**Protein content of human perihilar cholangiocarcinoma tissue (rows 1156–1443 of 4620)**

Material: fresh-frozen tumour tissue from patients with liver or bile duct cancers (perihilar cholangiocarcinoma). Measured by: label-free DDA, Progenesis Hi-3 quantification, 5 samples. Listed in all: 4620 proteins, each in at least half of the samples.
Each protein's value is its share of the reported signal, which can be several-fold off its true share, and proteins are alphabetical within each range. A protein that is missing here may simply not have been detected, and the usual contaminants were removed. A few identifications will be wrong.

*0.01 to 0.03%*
Iron-sulfur clusters transporter ABCB7, mitochondrial (ABCB7) [O75027]; ATP-binding cassette sub-family C member 3 (ABCC3) [O15438]; Angiotensin-converting enzyme (ACE) [P12821]; Acyl-coenzyme A thioesterase 9, mitochondrial (ACOT9) [Q9Y305]; Fatty acid CoA ligase Acsl3 (ACSL3) [O95573]; Alpha-centractin (ACTR1A) [P61163]; Guanidino acid hydrolase, mitochondrial (AGMAT) [Q9BSE5]; Delta-1-pyrroline-5-carboxylate synthase (ALDH18A1) [P54886]; Delta-1-pyrroline-5-carboxylate dehydrogenase, mitochondrial (ALDH4A1) [P30038]; Succinate-semialdehyde dehydrogenase, mitochondrial (ALDH5A1) [P51649]; Methylmalonate-semialdehyde/malonate-semialdehyde dehydrogenase [acylating], mitochondrial (ALDH6A1) [Q02252]; AP-1 complex subunit gamma-1 (AP1G1) [O43747]; AP-2 complex subunit alpha-2 (AP2A2) [O94973]; DNA repair nuclease/redox regulator APEX1 (APEX1) [P27695]; Actin-related protein 2/3 complex subunit 1B (ARPC1B) [O15143]; Actin-related protein 2/3 complex subunit 3 (ARPC3) [O15145]; Actin-related protein 2/3 complex subunit 5-like protein (ARPC5L) [Q9BPX5]; Endoplasmic reticulum transmembrane helix translocase (ATP13A1) [Q9HD20]; Calcium-transporting ATPase type 2C member 1 (ATP2C1) [P98194]; Golgi-resident adenosine 3',5'-bisphosphate 3'-phosphatase (BPNT2) [Q9NX62]; Transcription factor BTF3 (BTF3) [P20290]; Complement component C8 beta chain (C8B) [P07358]; Carbonic anhydrase 1 (CA1) [P00915]; Carbonic anhydrase 2 (CA2) [P00918]; Calpastatin (CAST) [P20810].
Hsp90 co-chaperone Cdc37 (CDC37) [Q16543]; Cell division cycle 5-like protein (CDC5L) [Q99459]; Centrin-2 (CETN2) [P41208]; Complement factor H (CFH) [P08603]; Cold-inducible RNA-binding protein (CIRBP) [Q14011]; Lipid scramblase CLPTM1L (CLPTM1L) [Q96KA5]; Calponin-3 (CNN3) [Q15417]; Protein canopy homolog 2 (CNPY2) [Q9Y2B0]; Procollagen galactosyltransferase 1 (COLGALT1) [Q8NBJ5]; Catechol O-methyltransferase domain-containing protein 1 (COMTD1) [Q86VU5]; Cytochrome c oxidase subunit 7A2-like, mitochondrial (COX7A2L) [O14548]; Carboxypeptidase D (CPD) [O75976]; Copine-1 (CPNE1) [Q99829]; Cleavage stimulation factor subunit 2 (CSTF2) [P33240]; Aspartyl aminopeptidase (DNPEP) [Q9ULA0]; 5-hydroxymethyl-dUMP N-hydrolase (DNPH1) [O43598]; Destrin (DSTN) [P60981]; Dysferlin (DYSF) [O75923]; EH domain-containing protein 2 (EHD2) [Q9NZN4]; EH domain-containing protein 4 (EHD4) [Q9H223]; Eukaryotic translation initiation factor 2 subunit 2 (EIF2S2) [P20042]; Eukaryotic translation initiation factor 3 subunit M (EIF3M) [Q7L2H7]; Emerin (EMD) [P50402]; Bifunctional glutamate/proline--tRNA ligase (EPRS1) [P07814]; Epidermal growth factor receptor kinase substrate 8-like protein 1 (EPS8L1) [Q8TE68].
FAS-associated factor 2 (FAF2) [Q96CS3]; Prolyl endopeptidase FAP (FAP) [Q12884]; Fructose-1,6-bisphosphatase 1 (FBP1) [P09467]; Low affinity immunoglobulin gamma Fc region receptor III-A (FCGR3A) [P08637]; IgG receptor FcRn large subunit p51 (FCGRT) [P55899]; Peptidyl-prolyl cis-trans isomerase FKBP11 (FKBP11) [Q9NYL4]; 3-galactosyl-N-acetylglucosaminide 4-alpha-L-fucosyltransferase FUT3 (FUT3) [P21217]; Polypeptide N-acetylgalactosaminyltransferase 1 (GALNT1) [Q10472]; Glycine amidinotransferase, mitochondrial (GATM) [P50440]; Grancalcin (GCA) [P28676]; Beta-galactosidase (GLB1) [P16278]; Golgin subfamily B member 1 (GOLGB1) [Q14789]; Golgi integral membrane protein 4 (GOLIM4) [O00461]; Golgi phosphoprotein 3 (GOLPH3) [Q9H4A6]; Beta-glucuronidase (GUSB) [P08236]; High mobility group protein HMG-I/HMG-Y (HMGA1) [P17096]; Hydroxymethylglutaryl-CoA synthase, mitochondrial (HMGCS2) [P54868]; Heterogeneous nuclear ribonucleoprotein H2 (HNRNPH2) [P55795]; Heterogeneous nuclear ribonucleoprotein H3 (HNRNPH3) [P31942]; Isoleucine--tRNA ligase, cytoplasmic (IARS1) [P41252]; Immunoglobulin heavy constant gamma 4 (IGHG4) [P01861]; Inter-alpha-trypsin inhibitor heavy chain H4 (ITIH4) [Q14624]; BTB/POZ domain-containing protein KCTD12 (KCTD12) [Q96CX2]; Alpha-ketoglutarate dehydrogenase component 4 (KGD4) [P82909]; KH domain-containing, RNA-binding, signal transduction-associated protein 1 (KHDRBS1) [Q07666].
L-lactate dehydrogenase B chain (LDHB) [P07195]; VIP36-like protein (LMAN2L) [Q9H0V9]; Endoplasmic reticulum junction formation protein lunapark (LNPK) [Q9C0E8]; Lysophosphatidylcholine acyltransferase 2 (LPCAT2) [Q7L5N7]; Lysophospholipid acyltransferase 5 (LPCAT3) [Q6P1A2]; Dolichyl-diphosphooligosaccharide--protein glycosyltransferase subunit MAGT1 (MAGT1) [Q9H0U3]; Microtubule-associated protein RP/EB family member 1 (MAPRE1) [Q15691]; Transport and Golgi organization protein 1 homolog (MIA3) [Q5JRA6]; Matrix metalloproteinase-14 (MMP14) [P50281]; Myeloid cell nuclear differentiation antigen (MNDA) [P41218]; Small ribosomal subunit protein mS40 (MRPS18B) [Q9Y676]; Matrix-remodeling-associated protein 7 (MXRA7) [P84157]; c-Myc-binding protein (MYCBP) [Q99417]; Myosin-10 (MYH10) [P35580]; Asparagine--tRNA ligase, cytoplasmic (NARS1) [O43776]; Nestin (NES) [P48681]; Protein NipSnap homolog 2 (NIPSNAP2) [O75323]; Nucleoside diphosphate kinase 3 (NME3) [Q13232]; Olfactomedin-like protein 1 (OLFML1) [Q6UWY5]; Programmed cell death protein 10 (PDCD10) [Q9BUL8]; Platelet-derived growth factor receptor beta (PDGFRB) [P09619]; Platelet endothelial cell adhesion molecule (PECAM1) [P16284]; 6-phosphogluconate dehydrogenase, decarboxylating (PGD) [P52209]; GPI-anchor transamidase component PIGS (PIGS) [Q96S52]; GPI-anchor transamidase component PIGT (PIGT) [Q969N2].
Procollagen-lysine,2-oxoglutarate 5-dioxygenase 1 (PLOD1) [Q02809]; Patatin-like phospholipase domain-containing protein 6 (PNPLA6) [Q8IY17]; DNA-dependent protein kinase catalytic subunit (PRKDC) [P78527]; Prominin-1 (PROM1) [O43490]; Proteasome subunit alpha type-5 (PSMA5) [P28066]; 26S proteasome regulatory subunit 4 (PSMC1) [P62191]; 26S proteasome regulatory subunit 6A (PSMC3) [P17980]; 26S proteasome regulatory subunit 10B (PSMC6) [P62333]; 26S proteasome non-ATPase regulatory subunit 11 (PSMD11) [O00231]; 26S proteasome non-ATPase regulatory subunit 5 (PSMD5) [Q16401]; 26S proteasome non-ATPase regulatory subunit 7 (PSMD7) [P51665]; Paraspeckle component 1 (PSPC1) [Q8WXF1]; Phosphatidylserine synthase 1 (PTDSS1) [P48651]; Peroxidasin homolog (PXDN) [Q92626]; Glycogen phosphorylase, liver form (PYGL) [P06737]; Ras-related protein Rab-34 (RAB34) [Q9BZG1]; Ras-related protein Rab-6A (RAB6A) [P20340]; Ras-related C3 botulinum toxin substrate 1 (RAC1) [P63000]; UV excision repair protein RAD23 homolog B (RAD23B) [P54727]; RNA-binding protein Raly (RALY) [Q9UKM9]; RNA-binding protein 39 (RBM39) [Q14498]; Reticulophagy regulator 3 (RETREG3) [Q86VR2]; Large ribosomal subunit protein eL38 (RPL38) [P63173]; Ras-related protein R-Ras (RRAS) [P10301]; RNA-splicing ligase RtcB homolog (RTCB) [Q9Y3I0].
45 kDa calcium-binding protein (SDF4) [Q9BRK5]; Protein transport protein Sec23B (SEC23B) [Q15437]; Translocation protein SEC63 homolog (SEC63) [Q9UGP8]; Plasma protease C1 inhibitor (SERPING1) [P05155]; Splicing factor 3A subunit 3 (SF3A3) [Q12874]; Splicing factor 3B subunit 2 (SF3B2) [Q13435]; Sideroflexin-2 (SFXN2) [Q96NB2]; Small nuclear ribonucleoprotein Sm D3 (SNRPD3) [P62318]; Putative small nuclear ribonucleoprotein G-like protein 15 (SNRPGP15) [A8MWD9]; Sorbin and SH3 domain-containing protein 2 (SORBS2) [O94875]; Vinexin (SORBS3) [O60504]; Signal recognition particle receptor subunit alpha (SRPRA) [P08240]; Stromal interaction molecule 1 (STIM1) [Q13586]; Thromboxane-A synthase (TBXAS1) [P24557]; Mitochondrial import inner membrane translocase subunit Tim8 A (TIMM8A) [O60220]; Talin-2 (TLN2) [Q9Y4G6]; Transmembrane protein 126A (TMEM126A) [Q9H061]; Transmembrane protein 87A (TMEM87A) [Q8NBN3]; Tropomodulin-3 (TMOD3) [Q9NYL9]; Thioredoxin-related transmembrane protein 4 (TMX4) [Q9H1E5]; Transportin-1 (TNPO1) [Q92973]; Mitochondrial import receptor subunit TOM7 homolog (TOMM7) [Q9P0U1]; Tubulin gamma-1 chain (TUBG1) [P23258]; Ubiquilin-1 (UBQLN1) [Q9UMX0]; Vasodilator-stimulated phosphoprotein (VASP) [P50552].
Pantetheinase (VNN1) [O95497]; Tryptophan--tRNA ligase, cytoplasmic (WARS1) [P23381]; WASH complex subunit 4 (WASHC4) [Q2M389].

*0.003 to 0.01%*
Lysophosphatidylserine lipase ABHD12 (ABHD12) [Q8N2K0]; Acyl-coenzyme A thioesterase 1 (ACOT1) [Q86TX2]; Acyl-coenzyme A thioesterase 8 (ACOT8) [O14734]; Lysosomal acid phosphatase (ACP2) [P11117]; Agrin (AGRN) [O00468]; Type-1 angiotensin II receptor-associated protein (AGTRAP) [Q6RW13]; Aldehyde dehydrogenase X, mitochondrial (ALDH1B1) [P30837]; Aldehyde dehydrogenase family 3 member B1 (ALDH3B1) [P43353]; Fructose-bisphosphate aldolase B (ALDOB) [P05062]; Alpha-1,3/1,6-mannosyltransferase ALG2 (ALG2) [Q9H553]; THO complex subunit 4 (ALYREF) [Q86V81]; AP-1 complex subunit mu-1 (AP1M1) [Q9BXS5]; Adenine phosphoribosyltransferase (APRT) [P07741]; ADP-ribosylation factor 6 (ARF6) [P62330]; ADP-ribosylation factor-like protein 1 (ARL1) [P40616]; Armadillo repeat-containing X-linked protein 3 (ARMCX3) [Q9UH62]; Lipid droplet-regulating VLDL assembly factor AUP1 (AUP1) [Q9Y679]; 2-oxoisovalerate dehydrogenase subunit beta, mitochondrial (BCKDHB) [P21953]; Flavin reductase (NADPH) (BLVRB) [P30043]; Voltage-dependent calcium channel subunit alpha-2/delta-1 (CACNA2D1) [P54289]; Carbonyl reductase [NADPH] 3 (CBR3) [O75828]; Scavenger receptor cysteine-rich type 1 protein M130 (CD163) [Q86VB7]; Charged multivesicular body protein 2a (CHMP2A) [O43633].
Clathrin interactor 1 (CLINT1) [Q14677]; Collagen alpha-2(IV) chain (COL4A2) [P08572]; Carbamoyl-phosphate synthase [ammonia], mitochondrial (CPS1) [P31327]; Cysteine and glycine-rich protein 1 (CSRP1) [P21291]; Collagen triple helix repeat-containing protein 1 (CTHRC1) [Q96CG8]; Procathepsin L (CTSL) [P07711]; Cytochrome b-245 light chain (CYBA) [P13498]; Cytochrome P450 2A6 (CYP2A6) [P11509]; ATP-dependent RNA helicase DDX3X (DDX3X) [O00571]; Delta(24)-sterol reductase (DHCR24) [Q15392]; ATP-dependent RNA helicase DHX15 (DHX15) [O43143]; Eukaryotic translation initiation factor 2 subunit 1 (EIF2S1) [P05198]; Eukaryotic translation initiation factor 3 subunit K (EIF3K) [Q9UBQ5]; Eukaryotic translation initiation factor 4 gamma 1 (EIF4G1) [Q04637]; Endoplasmic reticulum aminopeptidase 1 (ERAP1) [Q9NZ08]; Endoplasmic reticulum lectin 1 (ERLEC1) [Q96DZ1]; Prothrombin (F2) [P00734]; Protein flightless-1 homolog (FLII) [Q13045]; Fascin (FSCN1) [Q16658]; Vitamin K-dependent gamma-carboxylase (GGCX) [P38435]; Glutamate dehydrogenase 2, mitochondrial (GLUD2) [P49448]; Vesicle transport protein GOT1B (GOLT1B) [Q9Y3E0]; Growth factor receptor-bound protein 2 (GRB2) [P62993].
Glyoxylate reductase/hydroxypyruvate reductase (GRHPR) [Q9UBQ7]; Glutathione S-transferase A1 (GSTA1) [P08263]; 3-hydroxyisobutyrate dehydrogenase, mitochondrial (HIBADH) [P31937]; HLA class II histocompatibility antigen, DP beta 1 chain (HLA-DPB1) [P04440]; HLA class I histocompatibility antigen, alpha chain F (HLA-F) [P30511]; Hydroxymethylglutaryl-CoA lyase, mitochondrial (HMGCL) [P35914]; Hydroxymethylglutaryl-CoA synthase, cytoplasmic (HMGCS1) [Q01581]; Hippocalcin-like protein 1 (HPCAL1) [P37235]; Heat shock 70 kDa protein 4 (HSPA4) [P34932]; Cation-independent mannose-6-phosphate receptor (IGF2R) [P11717]; Insulin-like growth factor-binding protein 7 (IGFBP7) [Q16270]; Isochorismatase domain-containing protein 2 (ISOC2) [Q96AB3]; Inositol 1,4,5-trisphosphate-gated calcium channel ITPR3 (ITPR3) [Q14573]; Dolichyl-diphosphooligosaccharide--protein glycosyltransferase subunit KCP2 (KRTCAP2) [Q8N6L1]; Lipopolysaccharide-binding protein (LBP) [P18428]; LIM domain only protein 7 (LMO7) [Q8WWI1]; Methionine--tRNA ligase, cytoplasmic (MARS1) [P56192]; Calcium uptake protein 1, mitochondrial (MICU1) [Q9BPX6]; Large ribosomal subunit protein mL37 (MRPL37) [Q9BZE1]; Large ribosomal subunit protein uL4m (MRPL4) [Q9BYD3]; Large ribosomal subunit protein mL49 (MRPL49) [Q13405]; Cytochrome c oxidase subunit 1 (MT-CO1) [P00395]; NADH-ubiquinone oxidoreductase chain 5 (MT-ND5) [P03915].
C-1-tetrahydrofolate synthase, cytoplasmic (MTHFD1) [P11586]; Unconventional myosin-Ib (MYO1B) [O43795]; Gamma-soluble NSF attachment protein (NAPG) [Q99747]; Neurocalcin-delta (NCALD) [P61601]; Nucleolar protein 58 (NOP58) [Q9Y2X3]; NPC intracellular cholesterol transporter 1 (NPC1) [O15118]; Neuropilin-1 (NRP1) [O14786]; Nucleobindin-2 (NUCB2) [P80303]; Nuclear pore complex protein Nup155 (NUP155) [O75694]; 2'-5'-oligoadenylate synthase 2 (OAS2) [P29728]; Protein OS-9 (OS9) [Q13438]; Mitochondrial import inner membrane translocase subunit TIM16 (PAM16) [Q9Y3D7]; Poly [ADP-ribose] polymerase 1 (PARP1) [P09874]; Phosphoenolpyruvate carboxykinase [GTP], mitochondrial (PCK2) [Q16822]; PDZ and LIM domain protein 5 (PDLIM5) [Q96HC4]; Xaa-Pro dipeptidase (PEPD) [P12955]; Phosphatidylinositol 4-kinase type 2-alpha (PI4K2A) [Q9BTU6]; GPI-anchor transamidase component PIGU (PIGU) [Q9H490]; Plakophilin-3 (PKP3) [Q9Y446]; Plasminogen (PLG) [P00747]; Podocan (PODN) [Q7Z5L7]; Inorganic pyrophosphatase (PPA1) [Q15181]; Proteasome subunit alpha type-3 (PSMA3) [P25788].
Proteasome subunit beta type-10 (PSMB10) [P40306]; Proteasome subunit beta type-8 (PSMB8) [P28062]; 26S proteasome non-ATPase regulatory subunit 1 (PSMD1) [Q99460]; Peptidyl-tRNA hydrolase 2, mitochondrial (PTRH2) [Q9Y3E5]; Sulfhydryl oxidase 1 (QSOX1) [O00391]; Ras-related protein Rab-13 (RAB13) [P51153]; Ras-related protein Rab-4B (RAB4B) [P61018]; RNA-binding protein 8A (RBM8A) [Q9Y5S9]; Regulator of chromosome condensation (RCC1) [P18754]; Protein XRP2 (RP2) [O75695]; RNA transcription, translation and transport factor protein (RTRAF) [Q9Y224]; Deoxynucleoside triphosphate triphosphohydrolase SAMHD1 (SAMHD1) [Q9Y3Z3]; Signal peptidase complex catalytic subunit SEC11C (SEC11C) [Q9BY50]; Thioredoxin reductase-like selenoprotein T (SELENOT) [P62341]; SERPINE1 mRNA-binding protein 1 (SERBP1) [Q8NC51]; Antithrombin-III (SERPINC1) [P01008]; Splicing factor 3B subunit 6 (SF3B6) [Q9Y3B4]; Adapter SH3BGRL (SH3BGRL) [O75368]; Long-chain fatty acid transport protein 1 (SLC27A1) [Q6PCB7]; Acetyl-coenzyme A transporter 1 (SLC33A1) [O00400]; Choline transporter-like protein 2 (SLC44A2) [Q8IWA5]; Small nuclear ribonucleoprotein-associated proteins B and B' (SNRPB) [P14678]; Sorting nexin-9 (SNX9) [Q9Y5X1].
Signal recognition particle subunit SRP54 (SRP54) [P61011]; Serrate RNA effector molecule homolog (SRRT) [Q9BXP5]; Hsc70-interacting protein (ST13) [P50502]; Short transmembrane mitochondrial protein 1 (STMP1) [E0CX11]; Syntaxin-4 (STX4) [Q12846]; Inactive C-alpha-formylglycine-generating enzyme 2 (SUMF2) [Q8NBJ7]; Synaptophysin-like protein 1 (SYPL1) [Q16563]; TAR DNA-binding protein 43 (TARDBP) [Q13148]; Complex I assembly factor TIMMDC1, mitochondrial (TIMMDC1) [Q9NPL8]; Voltage-gated chloride channel TMC4 (TMC4) [Q7Z404]; Transmembrane protein 119 (TMEM119) [Q4V9L6]; Tensin-1 (TNS1) [Q9HBL0]; Tenascin-X (TNXB) [P22105]; Toll-interacting protein (TOLLIP) [Q9H0E2]; Target of Myb1 membrane trafficking protein (TOM1) [O60784]; Nucleoprotein TPR (TPR) [P12270]; Tetraspanin-15 (TSPAN15) [O95858]; Transthyretin (TTR) [P02766]; UDP-glucose 6-dehydrogenase (UGDH) [O60701]; Vacuolar ATPase assembly integral membrane protein VMA21 (VMA21) [Q3ZAQ7].